# Sphingomyelin species in human cord-blood Th17 cells given control siRNA

CD4+ T cells were isolated from human umbilical cord blood, activated with anti-CD3 and anti-CD28 antibodies in serum-free medium, and steered toward the Th17 fate with IL-6, IL-1β and TGF-β1 plus antibodies blocking IL-4 and IFN-γ. These cells received a scrambled, non-targeting siRNA and serve as controls for knockdown of UGCG, the glucosylceramide synthase that turns ceramide into glucosylceramide as the first step of glycosphingolipid synthesis. Sphingomyelins, which are made from the same ceramide pool by sphingomyelin synthases, were measured by targeted liquid chromatography–mass spectrometry.

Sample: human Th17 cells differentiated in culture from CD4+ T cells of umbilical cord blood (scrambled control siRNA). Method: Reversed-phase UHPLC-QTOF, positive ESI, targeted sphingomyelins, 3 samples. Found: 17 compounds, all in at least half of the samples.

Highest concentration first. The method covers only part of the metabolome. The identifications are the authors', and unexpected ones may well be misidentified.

1. SM 18:1;O2/16:0
2. SM 42:2;O2
3. SM 40:1;O2
4. SM 18:1;O2/24:0
5. SM 36:1;O2
6. SM 42:3;O2
7. SM 32:1;O2
8. SM 41:1;O2
9. SM 40:2
10. SM 34:2;O2
11. SM 42:1;O2
12. SM 33:1;O2
13. SM 39:1;O2
14. SM 36:2;O2
15. SM 18:0;O2/14:0
16. SM 38:2;O2
17. SM 18:2;O2/24:1

The palmitoyl species SM 18:1;O2/16:0 is by far the largest, as is typical of cell membranes, followed by very-long-chain species such as SM 42:2;O2, SM 40:1;O2 and SM 18:1;O2/24:0. Most species are given only as summed compositions, so the split between sphingoid base and fatty acid is not resolved.